Mus musculus Atp6ap2 – Renin receptor [Q9CYN9]

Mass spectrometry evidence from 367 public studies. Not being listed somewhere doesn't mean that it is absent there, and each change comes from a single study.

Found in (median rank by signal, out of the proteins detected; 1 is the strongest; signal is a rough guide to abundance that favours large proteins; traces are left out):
- mini-oocytes	rank 660 of 6000 (1 study)
- MIN6 cells	rank 650 of 5600 (2 studies, 550 to 740)
- late 1-cell embryo	rank 670 of 5200 (2 studies, 540 to 790)
- late 2-cell embryo	rank 700 of 5200 (2 studies, 590 to 800)
- MII oocytes	rank 750 of 5200 (3 studies, 480 to 960)
- cerebrospinal fluid	rank 400 of 1500 (6 studies, 210 to 670)
- urine	rank 260 of 610 (3 studies, 230 to 290)
- GT1-7 cells	rank 700 of 3700 (1 study)
- oocytes and preimplantation embryos	rank 650 of 2600 (1 study)
- Hoxb8-derived neutrophils	rank 800 of 3900 (1 study)
- dentate gyrus granule cell layer	rank 830 of 3700 (1 study)
- primary neurons	rank 1400 of 9200 (1 study)
- oocytes	rank 780 of 2800 (6 studies, 520 to 950)
- full-grown oocytes	rank 840 of 3200 (2 studies, 540 to 1100)
- hippocampal CA pyramidal cell layer	rank 920 of 3800 (1 study)
- metaphase II oocytes	rank 610 of 1600 (1 study)
- 4-cell embryo	rank 790 of 2000 (3 studies, 600 to 1100)
- 1-cell embryo	rank 820 of 2000 (2 studies, 650 to 990)
- pancreatic cancer cells	rank 1600 of 7100 (1 study)
- cortical neurons	rank 1500 of 5500 (7 studies, 770 to 3800)
- astrocytes	rank 1600 of 6200 (1 study)
- Hoxb8 progenitor cells	rank 1400 of 4800 (1 study)
- germinal vesicle oocytes	rank 1300 of 3800 (2 studies, 690 to 1800)
- KP-1 cells	rank 1200 of 3600 (1 study)
- hypothalamus	rank 1600 of 6000 (7 studies, 960 to 2200)
- large intestine	rank 1800 of 7300 (1 study)
- forebrain excitatory neurons	rank 1400 of 4700 (1 study)
- cerebellum	rank 1700 of 6300 (6 studies, 680 to 3500)
- 2-cell embryo	rank 950 of 1800 (2 studies, 700 to 1200)
- 8-cell embryo	rank 1100 of 2400 (3 studies, 850 to 1300)
- retina	rank 1500 of 4500 (9 studies, middle half 1200 to 1700)
- osteoclasts	rank 1400 of 3400 (1 study)
- spinal cord macrophages	rank 2100 of 8400 (1 study)
- hippocampal neurons	rank 2100 of 7300 (2 studies, 1900 to 2200)
- pancreatic islets	rank 2000 of 7200 (4 studies, 940 to 3100)
- morula	rank 1600 of 4300 (2 studies, 1100 to 2100)
- Hoxb8-derived macrophages	rank 1800 of 5100 (2 studies, 990 to 2500)
- bone marrow-derived macrophages	rank 2000 of 6100 (9 studies, middle half 1600 to 2400)
- J774A.1 cells	rank 2000 of 5900 (1 study)
- lung fibroblasts	rank 2300 of 7100 (1 study)
- KPK cells	rank 1600 of 3700 (1 study)
- C2C12 myotubes	rank 2000 of 5300 (2 studies, 1500 to 2500)
- Neuro-2a cells	rank 2300 of 7200 (2 studies, 740 to 3900)
- glomerulus	rank 2000 of 5000 (2 studies, 1300 to 2700)
- kidney tubules	rank 2200 of 6100 (2 studies, 1900 to 2600)
- cultured microglia	rank 2400 of 7000 (1 study)
- RAW264.7 cells (Mus musculus with Streptococcus suis)	rank 1500 of 2800 (1 study)
- cerebral cortex	rank 2300 of 6300 (11 studies, middle half 1700 to 2500)
- reticulocytes	rank 1300 of 1900 (1 study)
- mast cells	rank 2300 of 6600 (1 study)
- microglia	rank 2300 of 6300 (7 studies, 1700 to 3400)
- RAW264.7 cells	rank 2100 of 5100 (4 studies, 1000 to 2600)
- striatum	rank 2300 of 6100 (6 studies, 1400 to 3400)
- neural retina	rank 2300 of 6200 (2 studies, 2100 to 2600)
- IMG microglial cells	rank 2600 of 7700 (2 studies, 2200 to 3000)
- cerebral microvessels	rank 1400 of 2300 (1 study)
- brain	rank 2400 of 6000 (29 studies, middle half 2000 to 2900)
- saliva	rank 1600 of 2700 (1 study)
- hematopoietic progenitor cells	rank 2500 of 6600 (1 study)
- colon epithelium (Mus musculus with Citrobacter rodentium)	rank 2500 of 6300 (1 study)
- thalamus	rank 2900 of 8800 (1 study)
- spermatocytes	rank 2600 of 7000 (1 study)
- blastocyst	rank 2100 of 4400 (3 studies, 1700 to 2700)
- splenic red pulp macrophages	rank 2600 of 6400 (1 study)
- corpus callosum	rank 2300 of 5100 (2 studies, 1400 to 3200)
- forebrain	rank 2800 of 7600 (1 study)
- femur	rank 2600 of 6200 (1 study)
- CLU177 cells	rank 2100 of 4100 (1 study)
- hippocampus	rank 2400 of 5200 (25 studies, middle half 1900 to 2900)
- LM3 cells	rank 2500 of 5800 (1 study)
- embryonic fibroblasts	rank 2700 of 6400 (18 studies, middle half 2300 to 3100)
- Pfa1 cells	rank 2100 of 4100 (1 study)
- liver-recruited macrophages	rank 2300 of 4600 (1 study)
- gonadal white adipocytes	rank 3000 of 7600 (1 study)
- lymph node fibroblastic reticular cells	rank 1800 of 2800 (1 study)
- kidney	rank 2900 of 7100 (6 studies, 1800 to 4800)
- intestinal organoids	rank 2500 of 5300 (2 studies)
- brain endothelial cells	rank 2600 of 5500 (3 studies, 1600 to 2600)
- dentate gyrus	rank 2400 of 4700 (1 study)
- Purkinje cells	rank 1800 of 2600 (1 study)
- BV-2 cells	rank 3000 of 7100 (2 studies, 2700 to 3200)
- olfactory bulb	rank 2600 of 5200 (2 studies, 1400 to 3700)
- lung tumor	rank 2400 of 4400 (1 study)
- forearm bone	rank 2900 of 6400 (1 study)
- reprogrammed hepatocytes	rank 2200 of 3800 (1 study)
- prefrontal cortex	rank 2700 of 5600 (4 studies, 2000 to 3400)
- pelvis	rank 2800 of 6100 (1 study)
- immortalized bone marrow-derived macrophages	rank 2600 of 5100 (3 studies, 1000 to 2900)
- pericytes	rank 2700 of 5000 (1 study)
- circle of Willis	rank 2400 of 4000 (1 study)
- macrophages	rank 2900 of 5500 (2 studies, 2400 to 3300)
- preosteoclasts	rank 2900 of 5600 (1 study)
- cortex	rank 2600 of 4600 (2 studies, 1500 to 3800)
- small intestine	rank 2800 of 5200 (1 study)
- pluripotent stem cells	rank 3300 of 7000 (1 study)
- cortico-hippocampal neurons	rank 2500 of 3800 (1 study)
- Hepa 1-6 cells	rank 3500 of 7800 (1 study)
- bone marrow	rank 3500 of 7600 (2 studies, 3400 to 3700)
- leukemia stem cells	rank 3200 of 6100 (2 studies, 2400 to 3900)
- intestinal epithelial cells	rank 3500 of 7300 (1 study)
- cultured hippocampal neurons	rank 2700 of 4400 (1 study)
- colon	rank 3700 of 8200 (4 studies, 2400 to 4100)
- bone marrow neutrophils	rank 2600 of 4100 (2 studies, 2600 to 2700)
- C2C12 cells	rank 3500 of 7200 (1 study)
- Th17 cells	rank 3300 of 6000 (1 study)
- colon epithelial cells	rank 3200 of 5800 (4 studies, 2000 to 4300)
- embryonic stem cells	rank 3000 of 5200 (14 studies, middle half 2700 to 3200)
- immortalized macrophages	rank 3000 of 4900 (1 study)
- N9 microglia	rank 3400 of 6300 (1 study)
- peritoneal macrophages	rank 3600 of 6800 (1 study)
- kidney glomerulus	rank 4100 of 8800 (1 study)
- activated CD4+ T cells	rank 2900 of 4600 (2 studies, 2600 to 3300)
- primary myoblasts	rank 2800 of 4100 (1 study)
- BMA3.1A7 cells	rank 3300 of 5500 (1 study)
- round spermatids	rank 3700 of 7000 (1 study)
- cortical cultures	rank 2900 of 4200 (1 study)
- testis	rank 4000 of 7800 (4 studies, 860 to 6200)
- NIH-3T3 cells	rank 3200 of 4900 (3 studies, 2700 to 3400)
- liver sinusoidal endothelial cells	rank 3700 of 6500 (1 study)
- MH22a cells	rank 3700 of 6300 (1 study)
- gonadal adipose tissue	rank 3700 of 6400 (1 study)
- Paneth cells	rank 3200 of 4600 (1 study)
- proximal colon	rank 3600 of 5900 (1 study)
- CD8+ T cells	rank 3900 of 6800 (8 studies, middle half 3300 to 4400)
- posterior presomitic mesoderm	rank 4200 of 7800 (1 study)
- distal colon	rank 3700 of 6000 (1 study)
- gastruloids	rank 3400 of 5000 (1 study)
- paw skin	rank 4000 of 6900 (2 studies, 3800 to 4100)
- B16-F10 cells	rank 4200 of 7400 (1 study)
- spleen	rank 4300 of 7800 (2 studies, 4200 to 4400)
- thymus	rank 4400 of 8000 (1 study)
- embryo head	rank 4200 of 7400 (1 study)
- B cells	rank 4100 of 7000 (2 studies, 3800 to 4400)
- cytotoxic T cells	rank 4000 of 6800 (3 studies, 3900 to 4200)
- T cells	rank 4000 of 6800 (2 studies, 3700 to 4400)
- small cell lung cancer cells	rank 3700 of 5700 (1 study)
- bEnd.3 cells	rank 3600 of 5300 (2 studies, 3500 to 3700)
- dorsal root ganglion	rank 4600 of 8800 (2 studies, 4500 to 4800)
- embryonic cerebral cortex	rank 3900 of 6200 (2 studies, 3700 to 4100)
- spermatogonia	rank 4300 of 7300 (1 study)
- subcutaneous white adipose tissue	rank 3900 of 6100 (1 study)
- pancreas	rank 4300 of 7400 (2 studies, 4100 to 4600)
- B16 cells	rank 3800 of 5600 (1 study)
- ileum	rank 4000 of 6100 (1 study)
- blood progenitor cells	rank 4700 of 8300 (1 study)
- activated B cells	rank 4600 of 7800 (2 studies, 4000 to 5100)
- glomeruli	rank 5100 of 9700 (1 study)
- CD4+ T cells	rank 4500 of 7400 (3 studies)
- liver	rank 4500 of 7400 (6 studies, 1300 to 6000)
- spinal cord stem cell cultures	rank 4600 of 7700 (1 study)
- intestine	rank 4800 of 7800 (2 studies, 4500 to 5000)
- MutuDC cells	rank 4400 of 6400 (1 study)
- thoracic aorta	rank 4900 of 7900 (1 study)
- anterior presomitic mesoderm	rank 4800 of 7500 (1 study)
- lung	rank 4600 of 7000 (3 studies, 2500 to 4600)
- Th2 cells	rank 4700 of 7200 (2 studies, 4600 to 4800)
- hepatoma cells	rank 5200 of 8600 (1 study)
- stomach	rank 4900 of 7700 (3 studies, 2000 to 5000)
- ML-1 cells	rank 4900 of 7000 (1 study)
- fibroblasts	rank 5300 of 7900 (1 study)
- ovary	rank 5300 of 7900 (1 study)
- somites	rank 5200 of 7500 (1 study)
- visceral adipose tissue	rank 6000 of 8700 (1 study)

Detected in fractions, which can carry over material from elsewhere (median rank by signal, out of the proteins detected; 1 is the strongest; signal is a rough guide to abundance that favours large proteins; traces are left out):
- reprogrammed hepatocytes, culture medium	rank 81 of 1700 (1 study)
- brain, extracellular vesicles	rank 120 of 2100 (3 studies, 37 to 560)
- RAW264.7 cells, culture medium	rank 85 of 680 (1 study)
- MIN6 cells, extracellular vesicles	rank 120 of 1100 (1 study)
- pancreatic cancer cells, culture medium	rank 210 of 2800 (1 study)
- brain endothelial cells, culture medium	rank 210 of 2000 (1 study)
- cancer-associated fibroblasts, culture medium	rank 280 of 3400 (1 study)
- 8661 pancreatic cancer cells, culture medium	rank 280 of 2600 (1 study)
- MC38 cells, culture medium	rank 230 of 1800 (1 study)
- astrocytes, culture medium	rank 500 of 3400 (1 study)
- embryonic fibroblasts, culture medium	rank 410 of 2300 (2 studies, 180 to 640)
- bone marrow-derived macrophages, extracellular vesicles	rank 250 of 830 (1 study)
- B16-F10 cells, extracellular vesicles	rank 320 of 1300 (1 study)
- GT1-7 cells, light organelle pellet	rank 510 of 3500 (1 study)
- hepatic stellate cells, membranes	rank 590 of 3900 (1 study)
- GT1-7 cells, mitochondria	rank 640 of 3400 (1 study)
- 9091 pancreatic cancer cells, culture medium	rank 580 of 2700 (1 study)
- cerebral cortex, synaptosomes	rank 1000 of 8100 (1 study)
- bone marrow, membranes	rank 1000 of 8500 (1 study)
- hippocampus, synaptosomes	rank 1000 of 8100 (1 study)
- RAW264.7 cells, phagosomes	rank 630 of 2800 (1 study)
- mesothelial cells, membranes	rank 1100 of 6000 (1 study)
- cerebral cortex, cytosol	rank 1300 of 8200 (1 study)
- cortical neuron soma, soma	rank 1200 of 5800 (1 study)
- hippocampus, cytosol	rank 1500 of 7800 (1 study)
- cerebral cortex, synaptoneurosomes	rank 1700 of 8600 (1 study)
- small intestinal epithelial cells, membranes	rank 1800 of 6400 (1 study)

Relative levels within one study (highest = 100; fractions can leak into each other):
- metaphase II oocytes 100, 1-cell embryo 86, germinal vesicle oocytes 79, 2-cell embryo 67, down to blastocyst 13
- MII oocytes 100, late 1-cell embryo 86, late 2-cell embryo 82, 4-cell embryo 77, down to blastocyst 28
- large intestine 100, kidney 94, brain 93, stomach 85, down to spleen 30
- dorsal spinal cord 100, paw skin 21, dorsal root ganglion 18, sciatic nerve 12
- fractions of 4T1 cells: motile vesicles 100, 2800 g pellet 84, large extracellular vesicles 64, small extracellular vesicles 59, down to blebbisomes 46

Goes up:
- conditioned medium of lethally irradiated mouse 3T3-J2 fibroblast feeder cells; low-quality vs standard-quality feeder layer, medium at 6 h: 2.5× (n=3)
- conditioned medium of lethally irradiated mouse 3T3-J2 fibroblast feeder cells; low-quality vs standard-quality feeder layer, medium at 16 h: 6.6× (n=3)
- single pre-implantation mouse embryos; mTOR inhibitor (5 days) vs normal E4.5: 1.7× (n=4)
- single pre-implantation mouse embryos; FOXO inhibitor vs none, both under mTOR inhibitor for 2 days: 1.6× (n=5)
- single pre-implantation mouse embryos; FOXO inhibitor vs none, both under mTOR inhibitor for 5 days: 1.6× (n=4)
- cytoplasmic fraction of bone marrow cells from INR leukemic mice co-cultured with bone marrow endothelial cells; Compound 27 Elovl1 inhibitor (5 days) vs vehicle: 1.8× (n=3)
- brain of P14 mice; Ctage5/Mea6 conditional knockout vs wild type: 1.3× (n=3)
- mitochondria isolated from immortalized mouse brown adipocytes differentiated in culture; Mtch2 siRNA knockdown vs control siRNA: 1.7× (n=4)
- conditioned serum-free medium of differentiated C2C12 myotubes; insulin (10 nM, 6 h) vs untreated: 2.1× (n=5)
- primary CD4+ T cells from mice transduced with an empty vector; CD3/CD28 activation for 24 h vs non-stimulated, empty vector: 1.7× (n=4)
- primary CD4+ T cells from mice transduced with an empty vector; CD3/CD28 activation for 48 h vs non-stimulated, empty vector: 1.7× (n=4)
- CD8+ T cells from wild-type mice; CD3/CD28 stimulation for 48 h vs not stimulated, Foxk1 knockout: 1.7× (n=4)
- cerebrospinal fluid of 3-month-old C57BL/6J mice; pexidartinib (PLX3397) microglia depletion vs untreated control: 1.7× (n=9)
- mouse embryonic fibroblasts and early iPSC colonies during reprogramming with Yamanaka factors; CYLD-deficient vs wild-type, day 3 of reprogramming: 2.3× (n=3)
- mouse embryonic fibroblasts and early iPSC colonies during reprogramming with Yamanaka factors; CYLD-deficient vs wild-type, day 4 of reprogramming: 1.7× (n=3)
- TRF2ts Trf2-/-;p53-/- mouse embryonic fibroblasts; LB100 vs control shRNA without drug, both after 3 h telomere uncapping at 37 °C: 1.7× (n=3)
- conditioned Opti-MEM medium (secretome) of doxycycline-induced Cas9 mouse embryonic fibroblasts; Dmxl1 and Dmxl2 double knockout vs control sgRNA: 2.4× (n=5)
- mouse H2.35 liver epithelial cells; 0.3 µM remdesivir plus 6 µM ivermectin vs infected DMSO control: 4.4× (n=3)
- mouse H2.35 liver epithelial cells; 10 µM remdesivir vs infected DMSO control: 5× (n=3)
- mouse Hepa1-6 hepatoma cells; 6-AN/Cys@ZIF-8 (24 h) vs untreated: 2.1× (n=4)
- primary hepatocytes isolated from mouse liver, cultured; Lrrc58 siRNA A vs scramble siRNA: 1.4× (n=5)
- primary hepatocytes isolated from mouse liver, cultured; Lrrc58 siRNA B vs scramble siRNA: 1.4× (n=5)
- neutrophils differentiated from mouse Hoxb8 cells for 4 days vs mouse Hoxb8 cell-derived progenitors, before differentiation; day 4 neutrophils vs day 0 progenitors, control cells: 2.3× (n=3)
- immortalized bone-marrow-derived macrophages from mice; Pam3CSK4 priming then transfected Kdo2-lipid A vs untreated: 1.6× (n=3)
- immortalized mouse macrophages with CRISPR MARCKS knockout; LPS (6 h) vs untreated, in MARCKS knockout cells: 2.3× (n=3)
- immortalized mouse macrophages with CRISPR MARCKS knockout; LPS (24 h) vs untreated, in MARCKS knockout cells: 2.3× (n=3)
- mouse kidney medullary (KM) cells; ethanol vs untreated, in Bbs4 knockout cells: quantified only in Bbs4 KO EtOH (n=3)
- liver of male C57BL/6 mice; CCl4 vs olive oil control: 1.4× (n=3)
- cytoplasmic fraction of livers from 3-month-old C57BL/6 mice; hepatocyte-specific Atg7 knockout vs control: 20×
- mouse embryonic fibroblast (MEF) cells; osmotic stress (sucrose 450 mosm/L, 24 h) vs control medium, both mock transfected: 6.6× (n=5)
- mouse embryonic fibroblast (MEF) cells; osmotic stress (sucrose 450 mosm/L, 24 h) vs control medium, both Bpgm knockdown: 5.7× (n=5)
- MutuDC dendritic cell line from mouse; bafilomycin A1 vs mock: 2.5× (n=3)
- pancreatic islets of female mice; beta-cell Vps41 knockout vs floxed control: 1.7× (n=3)
- preosteoclasts derived from mouse bone marrow cells cultured with M-CSF; RANKL vs no RANKL, both with M-CSF and arginine: 2.5× (n=4)
- sorted male germ cells from mouse testis; zygotene vs leptotene spermatocytes: 3.3× (n=3)

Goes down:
- mouse oocytes and preimplantation embryos; 8-cell embryo vs 4-cell embryo: 1.9× (n=3)
- secreted proteins in concentrated culture supernatant of mouse 9091 pancreatic cancer cells; trametinib plus nintedanib (3 days) vs untreated: 4.4× (n=3)
- secreted proteins in concentrated culture supernatant of mouse 9091 pancreatic cancer cells; trametinib plus nintedanib (7 days) vs untreated: 4.5× (n=3)
- B cells purified from lymph nodes of adult C57BL/6 mice; anti-CD40 (40 h) vs naive: 1.9× (n=3)
- B cells purified from lymph nodes of adult C57BL/6 mice; anti-IgM (40 h) vs naive: 1.5× (n=3)
- blastocysts from C57BL/6J female x PWK/PhJ male mice, cultured in vitro from 8-cell embryos vs full-grown oocytes of C57BL/6J female mice; blastocyst vs full-grown oocyte: 3.3× (n=2)
- cerebrospinal fluid of mice; 18 months vs 3 months of age, A30P transgenic: 1.6× (n=6)
- mouse embryonic fibroblasts; 1.5 mM IMT (48 h) vs untreated control: 1.7× (n=4)
- mouse embryonic stem cells (E14TG2a) differentiated towards epiblast-like cells; 24 h of epiblast-like cell induction vs untreated: 1.7× (n=4)
- mouse embryonic stem cells (E14TG2a) differentiated towards epiblast-like cells; 48 h of epiblast-like cell induction vs untreated: 2.5× (n=4)
- mouse embryonic stem cells (E14TG2a) differentiated towards epiblast-like cells; 72 h of epiblast-like cell induction vs untreated: 2.1× (n=4)
- mouse E14Tg2a embryonic stem cells; epiblast-like stem cells (72 h) vs 2iL ground state: quantified only in 2iL ground state (n=3)
- mouse E14Tg2a embryonic stem cells; 2iL to serum/LIF for 3 days vs 2iL: quantified only in 2iL ground state (n=3)
- mouse E14Tg2a embryonic stem cells; 2iL to serum/LIF for 7 days vs 2iL: quantified only in 2iL ground state (n=3)
- female 1.8 XX mouse embryonic stem cells; XO vs XX wild type: 3.4× (n=6)
- epiblast-like cells differentiated for 48 h from mouse J1 embryonic stem cells vs naive mouse J1 embryonic stem cells cultured in 2i/LIF; epiblast-like cells (48 h differentiation) vs naive embryonic stem cells, both wild type: 2.6× (n=3)
- mouse embryonic stem cell-derived gastruloids; 96 h vs 0 h: 1.7× (n=3)
- mouse embryonic stem cell-derived gastruloids; 120 h vs 0 h: 1.8× (n=3)
- mini-gut organoids grown from mouse Lgr5+ intestinal stem cells in Matrigel; differentiated enterocyte-like state (Wnt inhibition with IWP-2) vs crypt-like state (Wnt stimulation with CHIR99021): 2× (n=3)
- mini-gut organoids grown in Matrigel from mouse Lgr5+ intestinal stem cells; differentiated (Wnt inhibition, IWP-2) vs crypt-like (Wnt stimulation, CHIR99021): 2.1× (n=3)
- liver of male C57BL/6 mice; NPLC0393 vs no NPLC0393, both with CCl4: 1.4× (n=3)
- quiescent primary lung fibroblasts from mice, grown to confluence in culture; 32 °C vs 37 °C, both in 350 mOsm/l medium: 1.5× (n=2)
- mouse macrophages in culture; Neisseria OMVs (50 µg/mL, 24 h) vs PBS: 2× (n=3)
- allograft tumors of mouse melanoma cells grown in C57BL/6 mice; Ndufs4 knockout vs non-targeting control: 3.4× (n=4)
- mouse MH22a hepatoma cells; tirapazamine-resistant subline (kept in 5 µM tirapazamine) vs parental line: 1.6× (n=3)
- oocyte-like cells (mini-oocytes) induced in culture from mouse embryonic stem cells vs fully grown oocytes collected from ovaries of mice; 8F mini-oocytes (day 21) vs in vivo fully grown oocytes: 1.6× (n=3)
- serum-free culture medium (secretome) of mouse RAW264.7 macrophages; repeated LPS stimulation (LPS-tolerant) vs untreated: 3.2× (n=4)
- serum-free culture medium (secretome) of mouse RAW264.7 macrophages; repeated LPS stimulation (LPS-tolerant) vs single LPS stimulation: 3.3× (n=4)

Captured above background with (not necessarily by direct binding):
- streptavidin pull-downs of V5-FZD4-BioID from mouse bEnd.3 brain endothelial cells vs streptavidin pull-downs of GFP-BioID from mouse bEnd.3 brain endothelial cells; FZD4-BioID pull-down vs GFP-BioID pull-down: quantified only in FZD4 bait (n=2)
- anti-FLAG pull-downs from mouse embryonic fibroblasts; HDAC1-FLAG pull-down vs control pull-down: quantified only in HDAC1-FLAG (n=4)
- pull-downs with avidin beads from mouse liver lysate; RACK2 pull-down vs beads without RACK2: 4.8× (n=2)
- pull-downs with avidin beads from mouse liver lysate; RACK2 pull-down vs beads without RACK2, both with 10 uM KIKIC peptide: 3.7× (n=2)

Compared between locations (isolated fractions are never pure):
- extracellular vesicles from mouse 4T1 breast cancer cells; MoVes vs small EVs: 1.9× higher (n=3)
- Mus musculus; brain capillary fraction vs whole brain lysate: 1.8× lower (n=4)
- Mus musculus; isolated brain endothelial cells vs full brain tissue: 1.9× lower (n=4)
- Mus musculus; dorsal spinal cord vs dorsal root ganglia: 5.7× higher (n=6)
- Mus musculus; kidney vs brain: 5.7× lower (n=2)
- Mus musculus; liver vs brain: 8.2× lower (n=2)

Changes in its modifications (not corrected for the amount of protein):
- S28 phosphorylation (Q9CYN9): mouse embryonic fibroblast lysate immobilized on beads, on-bead in vitro kinase assay; wild-type ULK1 vs kinase-dead ULK1: 5.8× lower (n=3)
- T289 phosphorylation (Q9CYN9): hippocampus of adult male C57BL/6N mice; pilocarpine-induced status epilepticus vs mock treatment, both 24 h after, diazepam given to both: 1.5× higher (n=4)